Idgf2 Chitinase-like protein Idgf2 in Drosophila melanogaster

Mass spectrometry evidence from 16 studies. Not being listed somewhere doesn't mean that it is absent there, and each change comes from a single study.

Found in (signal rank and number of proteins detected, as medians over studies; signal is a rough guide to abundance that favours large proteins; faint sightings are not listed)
prepupa  #620 of 6900 (1 study)
head  #670 of 4600 (4 studies, 560 to 780)
larva  #740 of 5100 (2 studies, 500 to 980)
flight muscle  #510 of 2200 (1 study)
trachea  #360 of 700 (1 study)
whole body  #770 of 3100 (3 studies, 510 to 980)
female reproductive tract  #610 of 1700 (1 study)
testis  #1500 of 5700 (1 study)
embryo  #910 of 1600 (1 study)

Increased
fat body of third instar Drosophila melanogaster larvae | POLγ exonuclease-deficient mtDNA mutator vs tamas wild-type control | 1.5× (n=4)
dissected guts of adult male Drosophila melanogaster | P. entomophila infection (16 h) vs uninfected | 1.6× (n=5)
dissected guts of adult female Drosophila melanogaster | P. entomophila infection (16 h) vs uninfected | 2.6× (n=5)
indirect flight muscles of adult Drosophila melanogaster | salm knockdown vs wild type | 5.1× (n=2)

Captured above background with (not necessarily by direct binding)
biotinylated proteins pulled down from larval hemolymph of Drosophila melanogaster expressing a biotin ligase in the fat body | Golgi Mgat2-TurboID vs cytosolic V5-TurboID | quantified only in Golgi Mgat2-TurboID (n=3)
biotinylated proteins pulled down from larval hemolymph of Drosophila melanogaster expressing a biotin ligase in the fat body | Golgi Mgat2-TurboID vs lacZ control without TurboID | quantified only in Golgi Mgat2-TurboID (n=3)

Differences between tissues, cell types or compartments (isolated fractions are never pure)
Drosophila melanogaster | jump muscle vs flight muscle | 1.4× higher (n=2)